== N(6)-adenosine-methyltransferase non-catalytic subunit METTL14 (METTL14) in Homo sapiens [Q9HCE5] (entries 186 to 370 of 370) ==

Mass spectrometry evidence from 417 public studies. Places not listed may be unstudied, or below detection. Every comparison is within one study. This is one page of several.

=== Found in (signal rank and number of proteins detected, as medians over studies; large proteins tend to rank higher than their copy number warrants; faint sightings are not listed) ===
HAP1 cells; no. 4100 of 7200 (8 studies, middle half 3800 to 4700)
OCI-Ly1 cells; no. 4300 of 7900 (1 study)
GP2d cells; no. 3800 of 6200 (1 study)
T24 cells; no. 4300 of 7700 (2 studies, 3500 to 5100)
pericytes; no. 3900 of 6500 (1 study)
iPSC-derived midbrain progenitor cells; no. 4000 of 6700 (1 study)
Calu-3 cells (Homo sapiens with Severe acute respiratory syndrome coronavirus 2); no. 4200 of 7400 (2 studies, 3600 to 4800)
pancreatic cancer cells; no. 3900 of 6300 (1 study)
SW480 cells; no. 4400 of 7900 (5 studies, 3900 to 5800)
breast; no. 3800 of 5900 (1 study)
renal proximal tubular epithelial cells; no. 4300 of 7500 (1 study)
T47D cells; no. 3800 of 5700 (4 studies, 2200 to 4200)
D283 Med cells; no. 4900 of 9600 (1 study)
MV4-11 cells; no. 4200 of 7000 (4 studies, 3200 to 5300)
pericytes (Homo sapiens with Severe acute respiratory syndrome coronavirus 2); no. 4000 of 6500 (1 study)
monocyte-derived macrophages; no. 4000 of 6300 (2 studies, 3600 to 4300)
DU145 cells; no. 3900 of 6200 (2 studies, 3800 to 4000)
cancer cell lines; no. 4300 of 7300 (1 study)
synovial membrane; no. 4200 of 7000 (1 study)
RS4;11 cells; no. 3800 of 5800 (1 study)
renal proximal tubular epithelial cells (Homo sapiens with BK polyomavirus); no. 4400 of 7500 (1 study)
LP-1 cells; no. 4600 of 8100 (1 study)
metastatic pancreatic ductal adenocarcinoma tumor; no. 4200 of 7000 (1 study)
NCI-H660 cells; no. 4900 of 9500 (1 study)
LPS141 cells; no. 4100 of 6600 (1 study)
blastocyst; no. 3900 of 5800 (1 study)
dermal microvascular endothelial cells; no. 4100 of 6500 (1 study)
A431 cells; no. 4500 of 8000 (2 studies, 3900 to 5200)
HEK293 Flp-In cells; no. 4700 of 8400 (1 study)
LNCaP cells; no. 4500 of 7700 (2 studies, 3500 to 5500)
SIG-M5 cells; no. 3900 of 5800 (1 study)
iPSC-derived astrocytes (Homo sapiens with JC polyomavirus); no. 4500 of 7600 (1 study)
SK-MEL-28 cells; no. 5300 of 11000 (1 study)
pericytes (Homo sapiens with Human immunodeficiency virus 1 with Severe acute respiratory syndrome coronavirus 2); no. 4200 of 6500 (1 study)
BE(2)-C cells; no. 4400 of 7400 (1 study)
pancreatic islets; no. 4300 of 6900 (1 study)
PL-21 cells; no. 3900 of 5700 (1 study)
soleus muscle; no. 3900 of 5800 (1 study)
iPSC-derived cardiac cells; no. 4300 of 6800 (1 study)
fibroblasts (Homo sapiens with Human betaherpesvirus 5); no. 4300 of 6900 (1 study)
OPM-2 cells; no. 4700 of 8100 (1 study)
A549-ACE2 cells (Homo sapiens with Severe acute respiratory syndrome-related coronavirus); no. 4000 of 5700 (1 study)
Flp-In T-REx 293 cells; no. 4800 of 8300 (1 study)
MM.1S cells; no. 4400 of 6800 (5 studies, 3500 to 4700)
MM6 cells; no. 4100 of 5900 (1 study)
MOLM-13 cells; no. 4000 of 5800 (3 studies, 2600 to 5100)
TEX cells; no. 4300 of 6800 (1 study)
PLB-985 cells; no. 4100 of 5900 (1 study)
kidney tubulointerstitium; no. 4400 of 6800 (1 study)
Mono-Mac-6 cells; no. 4100 of 6000 (1 study)
NB4 cells; no. 4100 of 6000 (1 study)
ovarian tumor; no. 4800 of 8100 (2 studies, 4600 to 4900)
AsPC-1 cells; no. 4400 of 6700 (1 study)
VL-17A cells; no. 4200 of 6100 (1 study)
glioblastoma cells; no. 5000 of 8700 (2 studies, 4500 to 5400)
SW620 cells; no. 4400 of 6800 (3 studies, 4300 to 4500)
WM239A cells; no. 4500 of 7200 (1 study)
lentoid bodies; no. 5000 of 8700 (1 study)
RCC4 cells; no. 4300 of 6300 (1 study)
HT-29 cells; no. 4900 of 8300 (4 studies, 3500 to 6600)
HEK293 cells; no. 4600 of 7300 (17 studies, middle half 3300 to 4900)
iPSC-derived retinal pigment epithelium; no. 4700 of 7600 (1 study)
EA.hy926 cells; no. 4800 of 7900 (2 studies, 3400 to 6200)
liver metastasis; no. 4600 of 7000 (1 study)
MCF10A cells; no. 4600 of 7300 (4 studies, 3300 to 5400)
MDA-MB-468 cells; no. 5100 of 8800 (2 studies, 4700 to 5500)
COR-L24 cells; no. 5000 of 8500 (1 study)
MIA PaCa-2 cells; no. 4300 of 6100 (3 studies, 3800 to 4600)
HPAC cells; no. 4300 of 6100 (1 study)
brain endothelial cells; no. 5100 of 8500 (1 study)
aortic endothelial cells; no. 5100 of 8600 (1 study)
A-498 cells; no. 4700 of 7400 (1 study)
U-87 MG cells; no. 4900 of 7900 (2 studies, 4800 to 5000)
SW1463 cells; no. 5200 of 8600 (1 study)
endothelial colony forming cells; no. 5100 of 8300 (1 study)
iPSC-derived microglia; no. 4600 of 6700 (2 studies, 4400 to 4700)
SaOS-2 cells; no. 4600 of 7000 (1 study)
KBM-7 cells; no. 4800 of 7500 (1 study)
Ewing sarcoma cells; no. 4800 of 7300 (1 study)
induced neurons; no. 4900 of 7600 (3 studies, 2600 to 5100)
PC-3 cells; no. 4900 of 7600 (3 studies, 4400 to 5200)
K029A cells; no. 4600 of 6600 (1 study)
kidney endothelial cells; no. 5200 of 8500 (1 study)
head and neck squamous cell carcinoma tumor; no. 5400 of 9200 (1 study)
HMy2.C1R cells; no. 5000 of 7700 (1 study)
lung endothelial cells; no. 5300 of 8500 (1 study)
OV81.2 cells; no. 4900 of 7200 (1 study)
kidney tubular epithelial cells; no. 5500 of 9200 (1 study)
iPSC-derived macrophages; no. 5500 of 9100 (1 study)
HaCaT cells; no. 5400 of 8400 (3 studies, 3700 to 5600)
T-REx-293 cells; no. 5600 of 8900 (1 study)
IMR-90 cells; no. 5100 of 7500 (1 study)
liver endothelial cells; no. 5600 of 8400 (1 study)
cardiac endothelial cells; no. 5600 of 8400 (1 study)
blood outgrowth endothelial cells; no. 5600 of 8300 (1 study)
cultured cancer cells; no. 5800 of 8300 (1 study)

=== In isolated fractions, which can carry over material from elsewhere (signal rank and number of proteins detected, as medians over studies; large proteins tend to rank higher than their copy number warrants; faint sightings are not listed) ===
MDA-MB-231 cells, mitochondria; no. 120 of 2100 (1 study)
MCF-12F cells, mitochondria; no. 150 of 2100 (1 study)
T47D cells, mitochondria; no. 170 of 2100 (1 study)

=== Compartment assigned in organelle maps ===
nucleus; U2OS cells, NCI-H1568 cells, NCI-H1975 cells, NCI-H2009 cells, NCI-H727 cells
cytosol (UniProt gives nucleus); SGBS preadipocytes, A549 cells

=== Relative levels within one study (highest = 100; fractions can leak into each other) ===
autonomic ganglia cancer cell lines 100, haematopoietic and lymphoid cancer cell lines 69, prostate cancer cell lines 63, pleura cancer cell lines 60, down to central nervous system cancer cell lines 38
SUM185PE cells 100, BT-549 cells 86, HCC1937 cells 85, MDA-MB-231 cells 81, down to HCC2157 cells 56
RKO cells 100, induced pluripotent stem cells 92, HT-29 cells 52
A375 cells 100, RPMI-7951 cells 80, SK-MEL-3 cells 55, SK-MEL-1 cells 51, down to SH-4 cells 44
SK-N-AS cells 100, HEK293T cells 60, Jurkat cells 57, CAL-33 cells 48
HepG2 cells 100, HuH-1 cells 78, SNU-182 cells 74, PLC/PRF/5 cells 70, down to SNU-387 cells 43
SK-MEL-2 cells 100, K562 cells 90, SK-MEL-147 cells 72, Jurkat cells 71, down to NCI-H1975 cells 44
fractions of HEK293T cells: whole 100, microsomes 54, REEP5-positive ER membrane vesicles 26
fractions of HEK293T cells: whole 100, microsomes 41, SEC61b-positive ER membrane vesicles 19

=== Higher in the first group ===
primary human brain astrocytes cultured from healthy cortical tissue | HIV-1 and SARS-CoV-2 co-infection vs mock | 1.3x (n=3)
secreted proteins in conditioned medium of cultured human cells | STM METTL3 inhibitor vs DMSO | 1.6x (n=4)
embryoid bodies differentiated from human HS980 embryonic stem cells vs human HS980 embryonic stem cells | embryoid body differentiation vs undifferentiated stem cells | 1.3x (n=3)
human HEK293 cells | SDHA knockout vs control | 1.6x (n=3)
H9 human embryonic stem cells differentiating into induced neurons by NGN2 induction | day 12 vs day 0 of neuronal differentiation | 1.4x (n=2)
human induced pluripotent stem cells 201B7 vs human dermal fibroblasts HDF1388 in culture | iPSC 201B7 vs parental dermal fibroblasts | 2.8x (n=3)
human K029A melanoma cells | chronic BRAF-inhibitor resistant vs parental, both DMSO-treated | 1.6x (n=3)
liver tissue from patients with hepatocellular carcinoma | hepatocellular carcinoma tumor vs adjacent non-tumor tissue | 1.7x (n=124)
formalin-fixed paraffin-embedded liver tissue from patients with hepatocellular carcinoma | lymphocyte-rich hepatocellular carcinoma vs adjacent normal tissue | 1.6x (n=13)
human PaTu-8902 pancreatic cancer cells | 5 uM brequinar (24 h) vs DMSO | 1.3x (n=3)
human PaTu-8902 pancreatic cancer cells | 500 nM brequinar (7 days) vs DMSO | 1.4x (n=3)
human PaTu-8902 pancreatic cancer cells | 5 uM brequinar (7 days) vs DMSO | 2.2x (n=3)
human ReNcell neural stem cells differentiated into neurons | day 3 vs day 0 of neuronal induction, 2D culture | 1.4x (n=2)
human ReNcell neural stem cells differentiated into neurons | day 8 vs day 0 of neuronal induction, 2D culture | 1.4x (n=2)
human SH-SY5Y neuroblastoma cells | differentiated vs undifferentiated, wild type | 1.7x (n=3)
human WaGa Merkel cell carcinoma cells | TA shRNA knockdown vs wild type (10 days) | 1.7x (n=3)

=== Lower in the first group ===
human 1BR3-hTERT immortalized fibroblasts | 6 Gy irradiation (48 h) vs untreated, in PBRM1 knockout cells | 1.3x (n=2)
human A549 cells | PR8 wild-type influenza A virus infection vs mock | quantified only in mock (n=6)
human ASC/TERT1 adipose-derived mesenchymal stem cells carrying an empty vector | osteogenic induction for 14 days vs growth medium (day 0), mock control cells | 1.8x (n=3)
primary B cells isolated from human peripheral blood and cultured | EBV infection (2 days) vs uninfected | 1.5x (n=3)
primary B cells isolated from human peripheral blood and cultured | EBV infection (4 days) vs uninfected | 1.7x (n=3)
primary B cells isolated from human peripheral blood and cultured | EBV infection (7 days) vs uninfected | 1.5x (n=3)
primary B cells isolated from human peripheral blood and cultured | EBV infection (14 days) vs uninfected | 1.4x (n=3)
primary B cells isolated from human peripheral blood and cultured | EBV infection (28 days) vs uninfected | 1.5x (n=3)
primary chronic lymphocytic leukemia B cells from peripheral blood of patients, cultured ex vivo | 96 h after BCR stimulation vs before stimulation | 1.8x (n=6)
cultured human cells | FBL knockdown vs scrambled control, 96 h | 1.4x (n=3)
cultured human cells | METTL3 knockdown vs scrambled control | 7.9x (n=4)
human HEK293T cells | chronic heat stress 39 °C for 4 days vs 37 °C, Hsp90α knockout | 1.7x (n=3)
human HEK293T cells | cysteine-free medium vs complete medium (24 h) | 1.6x (n=4)
human HMC3 microglial cells | Torin2 (24 h) vs DMSO | 1.8x (n=3)
proliferative early-passage human IMR90 lung fibroblasts | DMAG-17 (3 days) vs untreated | 1.9x (n=3)
human H9 embryonic stem cell-derived induced neurons at day 20 of differentiation | ATG12 knockout vs wild type | 1.3x (n=4)
human KOLF2.1J iPSCs differentiated into neurons in culture | day 10 of neuronal differentiation vs undifferentiated iPSCs | 1.8x (n=5)
human KOLF2.1J iPSCs differentiated into neurons in culture | day 14 of neuronal differentiation vs undifferentiated iPSCs | 2x (n=5)
human KOLF2.1J iPSCs differentiated into neurons in culture | day 21 of neuronal differentiation vs undifferentiated iPSCs | 2.8x (n=5)
human KOLF2.1J iPSCs differentiated into neurons in culture | day 28 of neuronal differentiation vs undifferentiated iPSCs | 3.1x (n=5)
human NGN3-inducible iPSC-derived neurons (NGN3m line) differentiated in culture | day 5 vs day 0 of doxycycline-induced NGN3 differentiation | 1.7x (n=3)
human NGN3-inducible iPSC-derived neurons (NGN3m line) differentiated in culture | day 5 vs day 3 of doxycycline-induced NGN3 differentiation | 1.7x (n=3)
human Ff-I01 iPSCs differentiated into hepatocyte-like cells in 2D culture | day 13 of differentiation vs day 0 iPSCs | 1.4x (n=3)
human Ff-I01 iPSCs differentiated into hepatocyte-like cells in 2D culture | day 17 of differentiation vs day 0 iPSCs | 2x (n=2)
human Ff-I01 iPSCs differentiated into hepatocyte-like cells in 2D culture | day 21 of differentiation vs day 0 iPSCs | 1.6x (n=3)
human MCF7 breast cancer cells | tamoxifen-resistant (TAMR) cells with 4-hydroxytamoxifen vs parental cells in normal medium | 1.7x (n=3)
human MDA-MB-231 breast cancer cells | palbociclib (7 days) vs DMSO, in serum-containing medium | 1.4x (n=2)
human MDA-MB-231 breast cancer cells | palbociclib (7 days) vs DMSO, serum-free medium for the last 24 h | 1.4x (n=3)
primary human myotubes differentiated in culture from skeletal muscle myoblasts in serum-free medium | day 10 vs day 1 of differentiation, with IGF1 | 2x (n=4)
hSYN1::dTomato-positive cells FACS-sorted from telencephalic organoids grown from human H9 dual reporter stem cells | day 120 vs day 40 in hSYN1::dTomato+ neurons | 1.4x (n=3)
human PC3 prostate cancer cells vs human RWPE-1 benign prostate epithelial cells | PC3 prostate cancer cells vs benign RWPE-1 cells, both in MEM | 1.6x (n=3)
human RH-1 Ewing sarcoma cells with doxycycline-inducible EWSR1-FLI1 shRNA | doxycycline-induced EWSR1-FLI1 knockdown vs untreated | 1.6x (n=3)
human RPE1 cells arrested in G1 with palbociclib | palbociclib 6 days vs 2 days | 1.5x (n=3)
human RPE1 cells arrested in G1 with palbociclib | palbociclib alone (enlarged) vs palbociclib plus Torin1 for 6 days | 1.4x (n=3)
tissue-engineered human veins | reconditioning with whole blood vs decellularized | 1.5x (n=15)

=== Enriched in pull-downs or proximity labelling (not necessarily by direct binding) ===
streptavidin pull-downs of biotinylated proteins from fixed human cultured cells | XIST RNA FISH+ labeling vs control | quantified only in XIST FISH+ (n=3)
streptavidin BioID pull-downs from human HEK293 T-REx Flp-In cells | BirA*-FTO pull-down vs NLS-BirA* | quantified only in FTO bait (n=4)
streptavidin BioID pull-downs from human HEK293 T-REx Flp-In cells | METTL3-BirA* (C-terminal) pull-down vs BirA* alone | 300x (n=4)
streptavidin BioID pull-downs from human HEK293 T-REx Flp-In cells | METTL3-BirA* (C-terminal) pull-down vs NLS-BirA* | 340x (n=4)
streptavidin BioID pull-downs from human HEK293 T-REx Flp-In cells | BirA*-METTL3 (N-terminal) pull-down vs BirA* alone | 110x (n=4)
streptavidin BioID pull-downs from human HEK293 T-REx Flp-In cells | BirA*-METTL3 (N-terminal) pull-down vs NLS-BirA* | 120x (n=4)
chromatin immunoprecipitates from doxycycline-induced human H9-TCF7L1 embryonic stem cells | anti-FLAG (FLAG-TCF7L1) pull-down vs IgG control | quantified only in FLAG-TCF7L1 (n=3)
APEX proximity-labelling streptavidin pull-downs from human HEK293 cells expressing mu-opioid receptor | EYA4-APEX vs cytosolic APEX | 8.5x (n=3)

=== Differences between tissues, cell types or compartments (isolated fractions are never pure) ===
Homo sapiens | foreskin fibroblasts vs H9 embryonic stem cells | 1.3x lower (n=3)
Homo sapiens HEK293F cells | nuclear fraction vs cytoplasmic fraction | 2x higher (n=4)
human HEK293T cells expressing cleavable epitope-tagged REEP5 | microsomes vs cell lysate | 1.8x lower (n=3)
human HEK293T cells expressing cleavable epitope-tagged SEC61b | microsomes vs cell lysate | 2.5x lower (n=3)
Homo sapiens | HepG2 cells vs PH5CH hepatocytes | 1.6x higher (n=3)
Homo sapiens | HT-29 cells vs iPSCs | 1.7x lower (n=3)
Homo sapiens | hiPS cells vs HEK293 cells, both carrying inducible KRAB-dCas9 | 5.4x higher (n=3)
sorted cells of the IDH1-mutant astrocytoma-derived line LGG275 after growth factor withdrawal | CD44-negative GLAST-negative oligodendrocyte-like cells vs CD44-positive GLAST-positive astrocyte-like cells | 1.8x higher (n=3)
human neural stem cells | nucleus vs whole cell input | 1.6x higher (n=4)
human neural stem cells | nucleus vs cytosol | 1.5x higher (n=4)
Homo sapiens | hSYN1::dTomato+ neurons vs SOX2::EGFP+ progenitors at day 40 | 1.6x higher (n=3)

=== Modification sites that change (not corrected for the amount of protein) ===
S27 phosphorylation (Q9HCE5): human BT-474 cells | 10% serum (10 min) vs untreated | 6.4x lower (n=4)
S27 phosphorylation (Q9HCE5): human cardiac myocytes (HCM) in culture | 10% serum (10 min) vs untreated | 7.6x lower (n=4)
S399 phosphorylation (Q9HCE5): human retinal pigment epithelial cells | okadaic acid vs untreated | 1.3x lower (n=3)
S399 phosphorylation (Q9HCE5): human skin-derived mast cells cultured from skin | SCF (8 min) vs untreated | 9.9x lower (n=3)
S399 phosphorylation (Q9HCE5): human skin-derived mast cells cultured from foreskin tissue | SCF (8 min) vs untreated | 9.9x lower (n=3)